**Putative 2-dehydro-3-deoxy-D-gluconate aldolase YagE (yagE) in Escherichia coli [P75682]**

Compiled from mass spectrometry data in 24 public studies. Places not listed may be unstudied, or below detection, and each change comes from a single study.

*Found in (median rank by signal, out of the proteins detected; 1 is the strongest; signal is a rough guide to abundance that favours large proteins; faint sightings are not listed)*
  cultured cells (Escherichia coli with Escherichia virus T7) — rank 860 of 2700 (1 study)
  biofilm — rank 870 of 2400 (1 study)
  cultured cells — rank 1100 of 2000 (19 studies, middle half 900 to 1300)
  cultured cells (Escherichia coli with Escherichia phage hildybeyeler) — rank 1600 of 2400 (1 study)

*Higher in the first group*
  periplasmic hGH production (Hbp signal peptide) vs empty vector — Escherichia coli W3110 Δrha cells carrying a rhamnose-inducible expression vector, grown in LB — quantified only in Hbp-hGH (n=3)
  K4M* strain vs K4e parental strain — engineered formatotrophic Escherichia coli K4 strains — quantified only in K4M* (n=3)
  evolved K4Me1 vs K4e parental strain — engineered formatotrophic Escherichia coli K4 strains — quantified only in K4Me1 (n=3)

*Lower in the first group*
  lon E240K suppressor vs rnpA49 parent, both at 30 C — Escherichia coli K-12 MG1655 cultures — 1.7× (n=2)
  lon E240K suppressor vs rnpA49 parent, both at 40 C — Escherichia coli K-12 MG1655 cultures — 1.8× (n=2)
  5x rnpA49 amplification vs rnpA49 parent, both at 40 C — Escherichia coli K-12 MG1655 cultures — 1.5× (n=2)